## DG 16:0_22:5

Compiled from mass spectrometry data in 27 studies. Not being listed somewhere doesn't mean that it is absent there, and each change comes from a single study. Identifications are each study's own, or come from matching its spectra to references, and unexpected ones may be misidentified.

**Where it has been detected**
  blood plasma (Mus musculus) | 4 studies
  blood plasma (Homo sapiens) | 3 studies
  lung (Mus musculus) | 2 studies
  tongue (Homo sapiens) | 1 study
  adipose stem cells (Homo sapiens) | 1 study
  umbilical cord blood plasma (Homo sapiens) | 1 study
  U2OS cells (Homo sapiens) | 1 study
  MCF-7 cells (Homo sapiens) | 1 study
  T-47D cells (Homo sapiens) | 1 study
  HT-1080 cells (Homo sapiens) | 1 study
  adrenal gland (Mus musculus) | 1 study
  brown adipose tissue (Mus musculus) | 1 study
  ear skin (Mus musculus) | 1 study
  eye (Mus musculus) | 1 study
  kidney (Mus musculus) | 1 study
  skeletal muscle (Mus musculus) | 1 study
  testis (Mus musculus) | 1 study
  white adipose tissue (Mus musculus) | 1 study
  heart (Mus musculus) | 1 study
  bone marrow-derived macrophages (Mus musculus) | 1 study
  liver tumor (Mus musculus) | 1 study
  liver (Mus musculus) | 1 study
  retina (Mus musculus) | 1 study
  lung (Mus musculus with Mycobacterium tuberculosis) | 1 study
  adipose tissue (Mus musculus) | 1 study
  heart ventricle (Mus musculus) | 1 study
  CD8+ T cells (Mus musculus) | 1 study
  white adipose tissue (Myotis lucifugus) | 1 study

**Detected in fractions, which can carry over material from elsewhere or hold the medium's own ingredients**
  heart, mitochondria (Mus musculus) | 1 study
  skeletal muscle, mitochondria (Mus musculus) | 1 study
  kidney cortex, mitochondria (Rattus norvegicus) | 1 study

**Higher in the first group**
  blood plasma of adult male FVB/NJ mice | streptozotocin-induced diabetes (16 weeks) vs non-diabetic vehicle | 2.4x (n=6)
  blood plasma of adult human donors | diabetic kidney disease vs healthy control | 1.6x (n=15)
  bone marrow-derived macrophages from male C57BL/6J mice | TLR3 ligand (48 h) vs untreated | 3.8x (n=4)
  bone marrow-derived macrophages from male C57BL/6J mice | TLR4 ligand (48 h) vs untreated | 3x (n=4)
  bone marrow-derived macrophages differentiated in culture from C57BL/6J mice | TLR3 ligand (24 h) vs untreated | 2x (n=4)
  bone marrow-derived macrophages differentiated in culture from C57BL/6J mice | TLR4 ligand (24 h) vs untreated | 1.9x (n=4)
  bone marrow-derived macrophages differentiated in culture from C57BL/6J mice | TLR9 ligand (24 h) vs untreated | 1.8x (n=4)
  bone marrow-derived macrophages differentiated in culture from C57BL/6J mice | TLR3 ligand (48 h) vs untreated | 1.7x (n=4)
  bone marrow-derived macrophages differentiated in culture from C57BL/6J mice | TLR4 ligand (48 h) vs untreated | 1.6x (n=4)
  bone marrow-derived macrophages from C57BL/6J mice | TLR2 ligand (48 h) vs untreated | 1.5x (n=4)
  bone marrow-derived macrophages from C57BL/6J mice | TLR3 ligand (48 h) vs untreated | 2.5x (n=4)
  bone marrow-derived macrophages from C57BL/6J mice | TLR4 ligand (48 h) vs untreated | 2.5x (n=4)
  bone marrow-derived macrophages from C57BL/6J mice | TLR7 ligand (48 h) vs untreated | 1.8x (n=4)
  bone marrow-derived macrophages from C57BL/6J mice | TLR4 ligand (48 h) vs untreated, in MyD88 knockout | 2.5x (n=4)
  bone marrow-derived macrophages from C57BL/6J mice, wild-type | TLR3 ligand vs untreated | 2.5x (n=4)
  bone marrow-derived macrophages from C57BL/6J mice, wild-type | TLR4 ligand vs untreated | 2x (n=4)
  bone marrow-derived macrophages from C57BL/6J mice, wild-type | TLR4 ligand plus interferon-gamma vs untreated | 2.3x (n=4)
  bone marrow-derived macrophages from C57BL/6J mice, IFNAR knockout | TLR4 ligand plus interferon-gamma vs untreated, in IFNAR knockout cells | 2.3x (n=4)
  human MCF-7 breast cancer cells | giredestrant (1 nM, 7 days) vs DMSO | 1.7x (n=4)
  human MCF-7 breast cancer cells | giredestrant plus palbociclib (7 days) vs DMSO | 1.7x (n=4)

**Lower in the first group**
  blood plasma of adult male FVB/N mice | swim training (4 weeks) vs non-swimming | 1.9x (n=6)
  bone marrow-derived macrophages from male C57BL/6J mice | acetylated LDL preload vs untreated | quantified only in untreated (n=4)
  activated OT-I CD8+ T cells from mice expanded in culture | phosphoethanolamine (1 day) vs control medium | 4x (n=5)
  activated OT-I CD8+ T cells from mice expanded in culture | phosphoethanolamine (3 days) vs control medium | 4.3x (n=5)
  activated OT-I CD8+ T cells from mice expanded in culture | phosphoethanolamine (5 days) vs control medium | 4.9x (n=5)
  eye of 8-10 week old male C57BL/6J mice | Fads2 knockout vs wild type | 1.9x (n=3)
  left ventricle heart tissue of mice | infarct region 3 days after ischemia/reperfusion vs sham control | 1.7x (n=6)
  left ventricle heart tissue of mice | infarct region 7 days after ischemia/reperfusion vs sham control | 1.9x (n=6)
  ventricles of 26-week-old female mice | alkylglycerol diet vs standard chow, in non-transgenic mice | 1.5x (n=11)
  ventricles of 26-week-old male mice | dilated cardiomyopathy vs non-transgenic, both on standard chow | 1.5x (n=7)
  liver of pregnant mice at gestational day 17 | LPS (24 h) vs vehicle | 2x (n=7)
  lung of adult female BALB/c mice | 4 weeks after Mycobacterium tuberculosis infection vs uninfected | 1.7x (n=6)
  testis of 8-10 week old male C57BL/6J mice | Fads2 knockout vs wild type | 6.6x (n=3)
  human U2OS osteosarcoma cells expressing Dmr-PERK | dimerizer (8 h) vs untreated | 1.7x (n=3)
  human U2OS osteosarcoma cells expressing Dmr-PERK | dimerizer (24 h) vs untreated | 2.2x (n=3)